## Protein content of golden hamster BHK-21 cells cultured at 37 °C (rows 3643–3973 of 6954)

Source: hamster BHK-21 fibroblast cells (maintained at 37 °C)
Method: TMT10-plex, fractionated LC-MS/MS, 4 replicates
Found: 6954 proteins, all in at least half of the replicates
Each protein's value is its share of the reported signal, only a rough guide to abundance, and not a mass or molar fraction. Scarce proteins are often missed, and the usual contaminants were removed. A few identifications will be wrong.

rank	gene	protein	abundance (ppm)
3643	Glrx5	Glutaredoxin-related protein 5 mitochondrial	44
3644	Pdcd2	Programmed cell death protein 2	44
3645	Slc15a4	Solute carrier family 15 member 4	44
3646	Kpna4	Importin subunit alpha	44
3647	Ube2g2	E2 ubiquitin-conjugating enzyme	44
3648	Bpgm	Phosphoglycerate mutase	44
3649	L2hgdh	L-2-hydroxyglutarate dehydrogenase mitochondrial	44
3650	Mapk8	Stress-activated protein kinase JNK	44
3651	Gtf3c2	General transcription factor 3C polypeptide 2 isoform X1	44
3652	LOC101825458	Alpha-actinin-1	44
3653	Med20	Mediator of RNA polymerase II transcription subunit 20	44
3654	Wdr81	WD repeat-containing protein 81	44
3655	Fzd2	Frizzled-2	44
3656	Mccc1	Methylcrotonoyl-CoA carboxylase subunit alpha mitochondrial	44
3657	Orc2	Origin recognition complex subunit 2	44
3658	Itih3	Inter-alpha-trypsin inhibitor heavy chain H3	44
3659	Uhrf2	E3 ubiquitin-protein ligase UHRF	44
3660	LOC101830172	Glutathione S-transferase	44
3661	Pelo	Protein pelota homolog	44
3662	Dpcd	Protein DPCD	43
3663	Tmem33	Transmembrane protein 33 isoform X2	43
3664	Nol7	Nucleolar protein 7	43
3665	LOC101833024	Dedicator of cytokinesis protein 1	43
3666	Appl2	DCC-interacting protein 13-beta isoform X1	43
3667	Tubgcp5	Gamma-tubulin complex component	43
3668	Cbll1	E3 ubiquitin-protein ligase Hakai	43
3669	Tspan31	Tetraspanin-31	43
3670	LOC101844122	NADH dehydrogenase [ubiquinone] 1 subunit C2	43
3671	Slc35f6	Solute carrier family 35 member F6	43
3672	Fam20b	Glycosaminoglycan xylosylkinase	43
3673	Hps6	Hermansky-Pudlak syndrome 6 protein homolog	43
3674	Cd99l2	CD99 antigen-like protein 2	43
3675	Paip1	Polyadenylate-binding protein-interacting protein 1	43
3676	Ythdf1	YTH domain-containing family protein	43
3677	Ccdc43	Coiled-coil domain-containing protein 43	43
3678	Mrpl16	Large ribosomal subunit protein uL16m	43
3679	Trappc3	Trafficking protein particle complex subunit	43
3680	Ppie	Peptidyl-prolyl cis-trans isomerase E	43
3681	Ttc7b	Tetratricopeptide repeat protein 7B isoform X2	43
3682	Mepce	RNA methyltransferase	43
3683	Phldb1	Pleckstrin homology-like domain family B member 1	43
3684	Nedd8	Ubiquitin-like protein NEDD8	43
3685	Pfdn4	Prefoldin subunit 4	43
3686	Synrg	Synergin gamma	43
3687	LOC110339904	N-alpha-acetyltransferase 15 NatA auxiliary subunit-like	43
3688	Wdr6	tRNA (34-2'-O)-methyltransferase regulator WDR6	43
3689	Ptma	Prothymosin alpha	43
3690	Reep3	Receptor expression-enhancing protein	43
3691	LOC106020753	Craniofacial development protein 1-like	43
3692	Kif16b	Kinesin-like protein KIF16B isoform X2	43
3693	Ints14	von Willebrand factor A domain-containing protein 9 isoform X2	43
3694	Ankrd13a	Ankyrin repeat domain-containing protein 13A	43
3695	Atp6v0c	V-type proton ATPase proteolipid subunit	43
3696	Arsa	Arylsulfatase A	43
3697	Gtf2b	Transcription initiation factor IIB	43
3698	Gpx1	Glutathione peroxidase	43
3699	Ado	2-aminoethanethiol dioxygenase	43
3700	Safb	Scaffold attachment factor B1	43
3701	Ccnl1	Cyclin-L1	43
3702	Armc8	Armadillo repeat-containing protein 8	43
3703	Tmx4	Thioredoxin-related transmembrane protein 4	43
3704	Rap1a	small monomeric GTPase	43
3705	Tlk2	Serine/threonine-protein kinase tousled-like 2 isoform X2	43
3706	Slc2a1	Solute carrier family 2 facilitated glucose transporter member 1	43
3707	Lsm4	U6 snRNA-associated Sm-like protein LSm4	43
3708	Syvn1	RING-type E3 ubiquitin transferase	43
3709	Pola1	DNA polymerase	43
3710	Anapc4	Anaphase-promoting complex subunit 4	43
3711	CUNHXorf56	STING ER exit protein	42
3712	P3h4	Synaptonemal complex protein SC65	42
3713	Nfyc	Nuclear transcription factor Y subunit gamma	42
3714	Vti1a	Vesicle transport through interaction with t-SNAREs homolog 1A isoform X1	42
3715	Fundc2	FUN14 domain-containing protein 2	42
3716	Ddr1	receptor protein-tyrosine kinase	42
3717	Fam210a	Protein FAM210A	42
3718	Ciao1	Probable cytosolic iron-sulfur protein assembly protein CIAO1	42
3719	LOC106022825	RNA-binding protein Luc7-like 2	42
3720	Zdhhc5	Palmitoyltransferase	42
3721	Usp36	ubiquitinyl hydrolase 1	42
3722	Mto1	Protein MTO1 homolog mitochondrial	42
3723	Slc16a3	Monocarboxylate transporter 4	42
3724	Col1a1	Collagen alpha-1(I) chain isoform X1	42
3725	Polr3c	DNA-directed RNA polymerase III subunit RPC3	42
3726	Rabl6	Rab-like protein 6 isoform X1	42
3727	Tfe3	Transcription factor E3 isoform X4	42
3728	Rmnd1	Required for Meiotic Nuclear division protein 1 homolog	42
3729	LOC101832181	Protocadherin gamma-C3 isoform X2	42
3730	Pla2g15	Phospholipase A2 group XV	42
3731	Tdrd3	Tudor domain-containing protein 3	42
3732	Vps37b	Vacuolar protein sorting-associated protein 37B	42
3733	Trmu	Mitochondrial tRNA-specific 2-thiouridylase 1	42
3734	Lrsam1	E3 ubiquitin-protein ligase LRSAM1	42
3735	Gga3	ADP-ribosylation factor-binding protein GGA3 isoform X2	42
3736	LOC110339870	RILP-like protein 1	42
3737	Qsox1	Sulfhydryl oxidase	42
3738	Uck2	Uridine-cytidine kinase	42
3739	Gtf2h2	General transcription factor IIH subunit	42
3740	Sh3kbp1	SH3 domain-containing kinase-binding protein 1	42
3741	LOC110342923	Eukaryotic translation initiation factor 1	42
3742	Cnnm4	Metal transporter CNNM4	42
3743	Wdfy3	WD repeat and FYVE domain-containing protein 3	42
3744	Ndufa5	NADH dehydrogenase [ubiquinone] 1 alpha subcomplex subunit 5	42
3745	Ppp1cc	Serine/threonine-protein phosphatase	42
3746	Kiaa0513	Uncharacterized protein KIAA0513 homolog	42
3747	Nsmce2	E3 SUMO-protein ligase NSE2	42
3748	Nbn	Nibrin	41
3749	Araf	non-specific serine/threonine protein kinase	41
3750	Rbms2	RNA-binding motif single-stranded-interacting protein 2	41
3751	Mcur1	Mitochondrial calcium uniporter regulator 1 isoform X2	41
3752	Zdhhc20	Palmitoyltransferase	41
3753	Gtf2h4	General transcription factor IIH subunit 4	41
3754	Smpdl3a	Acid sphingomyelinase-like phosphodiesterase 3a isoform X2	41
3755	Prpf18	Pre-mRNA-splicing factor 18	41
3756	Tbc1d17	TBC1 domain family member 17 isoform X2	41
3757	Hdhd2	Haloacid dehalogenase-like hydrolase domain-containing protein 2	41
3758	Mid1	E3 ubiquitin-protein ligase Midline-1	41
3759	Mgst1	Microsomal glutathione S-transferase 1	41
3760	Dhps	Deoxyhypusine synthase	41
3761	LOC101832694	single-stranded DNA cytosine deaminase	41
3762	B4galt1	Beta-1 4-galactosyltransferase	41
3763	LOC101836120	Pseudouridine-5'-phosphatase	41
3764	Lactb	Serine beta-lactamase-like protein LACTB mitochondrial isoform X1	41
3765	St5	Suppression of tumorigenicity 5 protein	41
3766	Zc3h8	Zinc finger CCCH domain-containing protein 8	41
3767	Pold3	DNA polymerase delta subunit 3	41
3768	Prkar2b	cAMP-dependent protein kinase type II-beta regulatory subunit	41
3769	Kif14	Kinesin-like protein KIF14 isoform X2	41
3770	Zc3h7b	Zinc finger CCCH domain-containing protein 7B	41
3771	Prune1	Exopolyphosphatase PRUNE1	41
3772	Pla2g4a	Phospholipase A2	41
3773	Gtf2e1	General transcription factor IIE subunit 1	41
3774	Dnajb12	dnaJ homolog subfamily B member 12	41
3775	Hmbs	hydroxymethylbilane synthase	41
3776	Dad1	Dolichyl-diphosphooligosaccharide--protein glycosyltransferase subunit DAD1	41
3777	Wdr47	WD repeat-containing protein 47	41
3778	Gclc	Glutamate--cysteine ligase	41
3779	Ptcd1	Pentatricopeptide repeat-containing protein 1 mitochondrial	41
3780	Rapsn	43 kDa receptor-associated protein of the synapse isoform X1	41
3781	LOC101822828	GTPase Era mitochondrial	41
3782	Qser1	Glutamine and serine-rich protein 1	41
3783	Ppp2r2d	Serine/threonine-protein phosphatase 2A 55 kDa regulatory subunit B	41
3784	Ptpra	Receptor-type tyrosine-protein phosphatase alpha	41
3785	Ift122	Intraflagellar transport protein 122 homolog	41
3786	Ikbkb	IkappaB kinase	41
3787	Exosc3	Ribosomal RNA-processing protein 40	41
3788	Itm2a	Integral membrane protein 2	41
3789	Mff	Mitochondrial fission factor	40
3790	Dync2h1	Cytoplasmic dynein 2 heavy chain 1	40
3791	Ddx49	RNA helicase	40
3792	Procr	Endothelial protein C receptor	40
3793	CUNH3orf58	Deleted in autism protein 1	40
3794	Iqsec1	IQ motif and SEC7 domain-containing protein 1 isoform X10	40
3795	Tenm4	Teneurin-4	40
3796	Obscn	non-specific serine/threonine protein kinase	40
3797	Ttc4	Tetratricopeptide repeat protein 4 isoform X2	40
3798	Ensa	Alpha-endosulfine	40
3799	Ncdn	Neurochondrin	40
3800	Brd2	Bromodomain-containing protein 2	40
3801	Mxra7	Matrix-remodeling-associated protein 7 isoform X1	40
3802	Osbpl11	Oxysterol-binding protein	40
3803	Emc3	ER membrane protein complex subunit 3	40
3804	Slc35b2	Adenosine 3'-phospho 5'-phosphosulfate transporter 1	40
3805	Washc3	WASH complex subunit 3	40
3806	Nop9	Nucleolar protein 9 isoform X2	40
3807	Pcca	Propionyl-CoA carboxylase alpha chain mitochondrial	40
3808	Slc7a11	Cystine/glutamate transporter	40
3809	Timp2	Metalloproteinase inhibitor 2	40
3810	Lrrfip2	Leucine-rich repeat flightless-interacting protein 2	40
3811	Ethe1	Persulfide dioxygenase ETHE1 mitochondrial	40
3812	Rpp38	Ribonuclease P protein subunit p38	40
3813	Cenpc	Centromere protein C	40
3814	Cnot4	CCR4-NOT transcription complex subunit 4 isoform X6	40
3815	Gpatch4	G patch domain-containing protein 4	40
3816	Pih1d1	PIH1 domain-containing protein 1	40
3817	Edc3	Enhancer of mRNA-decapping protein 3	40
3818	St3gal4	CMP-N-acetylneuraminate-beta-galactosamide- alpha-2 3-sialyltransferase 4	40
3819	Nudt12	NAD-capped RNA hydrolase NUDT12	40
3820	Zyx	Zyxin	40
3821	Gga1	ADP-ribosylation factor-binding protein GGA1	40
3822	Gnptab	N-acetylglucosamine-1-phosphotransferase subunits alpha/beta	40
3823	Orc5	Origin recognition complex subunit 5	40
3824	Abraxas2	BRISC complex subunit Abro1	40
3825	Pdcd6	Programmed cell death protein 6 isoform X1	40
3826	Decr2	Peroxisomal 2 4-dienoyl-CoA reductase [(3E)-enoyl-CoA-producing]	40
3827	Keap1	Kelch-like ECH-associated protein 1	39
3828	Nme3	Nucleoside diphosphate kinase	39
3829	Dusp3	Dual specificity protein phosphatase	39
3830	Dcaf6	DDB1- and CUL4-associated factor 6 isoform X6	39
3831	Tceal5	Transcription elongation factor A protein-like 5	39
3832	Cetn2	Centrin-2	39
3833	Uxs1	UDP-glucuronic acid decarboxylase 1	39
3834	LOC101825898	Methyltransferase-like protein 7A isoform X1	39
3835	Iqcb1	IQ calmodulin-binding motif-containing protein 1	39
3836	Nenf	Neudesin	39
3837	Rasa3	Ras GTPase-activating protein 3 isoform X1	39
3838	Chmp5	Charged multivesicular body protein 5	39
3839	Phax	Phosphorylated adapter RNA export protein	39
3840	Man1b1	alpha-1 2-Mannosidase	39
3841	Rhoc	Rho-related GTP-binding protein RhoC	39
3842	Sirt2	NAD-dependent protein deacetylase sirtuin-2	39
3843	Rassf1	Ras association domain family 1 isoform A	39
3844	Flrt2	Leucine-rich repeat Transmembrane protein FLRT2	39
3845	LOC101829442	Small ribosomal subunit protein uS14	39
3846	Abhd16a	Phosphatidylserine lipase ABHD16A	39
3847	Sqstm1	Sequestosome-1 isoform X1	39
3848	Cnrip1	CB1 cannabinoid receptor-interacting protein 1	39
3849	Fam160b1	Protein FAM160B1	39
3850	Chp1	Calcineurin B homologous protein 1	39
3851	Kifc1	Kinesin-like protein	39
3852	Rngtt	mRNA-capping enzyme	39
3853	Tma16	Translation machinery-associated protein 16	39
3854	LOC110342694	Cyclin-dependent kinase 11B-like	39
3855	LOC101828968	Histone H2A	39
3856	Smap1	Stromal membrane-associated protein 1 isoform X2	39
3857	Ube2n	E2 ubiquitin-conjugating enzyme	39
3858	Elmo2	Engulfment and Cell motility protein 2 isoform X1	39
3859	Mvk	Mevalonate kinase	39
3860	Cdc26	Anaphase-promoting complex subunit CDC26	39
3861	Abcb8	Mitochondrial potassium channel ATP-binding subunit	39
3862	Bak1	Bcl-2 homologous antagonist/killer	39
3863	Dnajb2	DnaJ homolog subfamily B member 2	39
3864	LOC101831292	Ran-binding protein 10	39
3865	Senp3	Sentrin-specific protease 3	39
3866	LOC106022742	IkappaB kinase complex-associated protein	39
3867	Pef1	Peflin	39
3868	Commd8	COMM domain-containing protein 8	39
3869	Rabl2b	Rab-like protein 2B isoform X4	39
3870	Pex3	Peroxisomal assembly protein PEX3	39
3871	LOC101822651	Probable hydrolase PNKD	39
3872	Helz	Probable helicase with zinc finger domain isoform X2	38
3873	Rpl19	Ribosomal protein L19	38
3874	Rrm2	Ribonucleoside-diphosphate reductase subunit M2	38
3875	Nagpa	N-acetylglucosamine-1-phosphodiester alpha-N-acetylglucosaminidase	38
3876	Vezf1	Vascular endothelial zinc finger 1 isoform X1	38
3877	Hfe	Hereditary hemochromatosis protein isoform X2	38
3878	Atg5	Autophagy protein 5	38
3879	Fgfr1	Fibroblast growth factor receptor	38
3880	Nit1	Nitrilase homolog 1 isoform X2	38
3881	Rfx1	MHC class II regulatory factor RFX1 isoform X5	38
3882	Tigar	Fructose-2 6-bisphosphatase TIGAR	38
3883	Dym	Dymeclin	38
3884	LOC110341443	Protein VAC14 homolog	38
3885	Eno2	phosphopyruvate hydratase	38
3886	Hypk	Huntingtin-interacting protein K isoform X1	38
3887	Mcrip1	Mapk-regulated corepressor-interacting protein 1	38
3888	Ercc2	General transcription and DNA repair factor IIH helicase subunit XPD	38
3889	Grhpr	Glyoxylate reductase/hydroxypyruvate reductase	38
3890	Snta1	Alpha-1-syntrophin	38
3891	Tmem131	Transmembrane protein 131	38
3892	Adrbk1	G protein-coupled receptor kinase	38
3893	Rftn2	Raftlin-2	38
3894	LOC101826526	Protein farnesyltransferase subunit beta	38
3895	Rab9b	Ras-related protein Rab-9B	38
3896	Parg	poly(ADP-ribose) glycohydrolase	38
3897	Llgl1	Lethal(2) giant larvae protein homolog 1	38
3898	LOC101838826	Zinc finger and SCAN domain-containing protein 26	38
3899	Nudt16l1	Tudor-interacting repair regulator protein	38
3900	Zfand1	AN1-type zinc finger protein 1 isoform X2	38
3901	Cdk5rap2	CDK5 regulatory subunit-associated protein 2	38
3902	Ak4	Adenylate kinase 4 mitochondrial	38
3903	LOC101828795	Cytochrome c oxidase assembly factor 3	38
3904	Tram1	Translocating chain-associated membrane protein	38
3905	Vwa1	von Willebrand factor A domain-containing protein 1	38
3906	Ap3s1	AP-3 complex subunit sigma-1 isoform X1	38
3907	Kif22	Kinesin-like protein	38
3908	Hook2	Protein Hook homolog 2	38
3909	Eif1ax	Eukaryotic translation initiation factor 4C	38
3910	Nup43	Nucleoporin Nup43	38
3911	Ranbp6	Ran-binding protein 6 isoform X1	38
3912	Tkfc	Triokinase/FMN cyclase	38
3913	Stambpl1	AMSH-like protease isoform X1	38
3914	Stx18	Syntaxin-18	38
3915	Scrn2	Secernin-2	38
3916	Ints5	Integrator complex subunit 5 isoform X3	38
3917	Acbd6	Acyl-CoA-binding domain-containing protein 6	38
3918	Ctsh	Pro-cathepsin H	38
3919	Fahd1	Acylpyruvase FAHD1 mitochondrial	38
3920	Cyfip2	Cytoplasmic FMR1-interacting protein	38
3921	Ythdc2	RNA helicase	38
3922	Akap17a	A-kinase anchor protein 17A	38
3923	Shc1	SHC-transforming protein 1	38
3924	Mrpl33	Large ribosomal subunit protein bL33m	38
3925	Heatr5b	HEAT repeat-containing protein 5B	38
3926	Hyi	Putative hydroxypyruvate isomerase	38
3927	Sft2d2	Vesicle transport protein	38
3928	Setdb1	Histone-lysine N-methyltransferase SETDB1	38
3929	Ankrd17	Ankyrin repeat domain-containing protein 17	38
3930	LOC110343465	Oxysterol-binding protein-related protein 1-like	38
3931	Git2	ARF GTPase-activating protein GIT2 isoform X2	37
3932	Dock11	Dedicator of cytokinesis protein 11	37
3933	Pdrg1	p53 and DNA damage-regulated protein 1	37
3934	Ppp2r3a	Serine/threonine-protein phosphatase 2A regulatory subunit B'' subunit alpha isoform X1	37
3935	Sap130	Histone deacetylase complex subunit SAP130 isoform X3	37
3936	Zgpat	Zinc finger CCCH-type with G patch domain-containing protein	37
3937	Mrps12	Small ribosomal subunit protein uS12m	37
3938	LOC110342464	cAMP-regulated phosphoprotein 19	37
3939	Lcmt1	Leucine carboxyl methyltransferase 1	37
3940	Mboat1	Lysophospholipid acyltransferase 1 isoform X3	37
3941	Cnot11	CCR4-NOT transcription complex subunit 11	37
3942	Pomgnt1	Protein O-linked-mannose beta-1 2-N-acetylglucosaminyltransferase	37
3943	LOC101838919	Protein-tyrosine sulfotransferase	37
3944	Rgs19	Regulator of G-protein signaling 19 isoform X2	37
3945	Atp6v0a2	V-type proton ATPase subunit a	37
3946	Elmod2	ELMO domain-containing protein 2	37
3947	Ndufaf3	NADH dehydrogenase [ubiquinone] 1 alpha subcomplex assembly factor 3	37
3948	Ext2	Exostosin-2	37
3949	LOC106020972	MLV-related proviral Env polyprotein-like	37
3950	Chuk	Inhibitor of nuclear factor kappa-B kinase subunit alpha	37
3951	Fanci	Fanconi anemia group I protein	37
3952	Tmem106b	Transmembrane protein 106B	37
3953	LOC101833362	BCL2/adenovirus E1B 19 kDa protein-interacting protein 3	37
3954	Agap3	Arf-GAP with GTPase ANK repeat and PH domain-containing protein 3 isoform X6	37
3955	Fip1l1	Pre-mRNA 3'-end-processing factor FIP1	37
3956	Hint2	Histidine triad nucleotide-binding protein 2 mitochondrial	37
3957	Ibtk	Inhibitor of Bruton tyrosine kinase	37
3958	Map2k3	mitogen-activated protein kinase kinase	37
3959	CUNH10orf76	UPF0668 protein C10orf76 homolog isoform X1	37
3960	Pfn2	Profilin	37
3961	Men1	Menin	37
3962	Pkd2	Polycystin-2	37
3963	Snx15	Sorting nexin-15 isoform X1	37
3964	Rab32	Ras-related protein Rab	37
3965	Spast	Spastin	37
3966	Sec24a	Protein transport protein Sec24A	37
3967	Ica1	Islet cell autoantigen 1 isoform X2	37
3968	Gamt	Guanidinoacetate N-methyltransferase	37
3969	Ehmt1	Histone-lysine N-methyltransferase EHMT1 isoform X3	37
3970	LOC106022877	LanC-like protein 2	37
3971	Mob1a	MOB kinase activator 1A	37
3972	Mrpl40	Large ribosomal subunit protein mL40	37
3973	Clasrp	CLK4-associating serine/arginine rich protein	37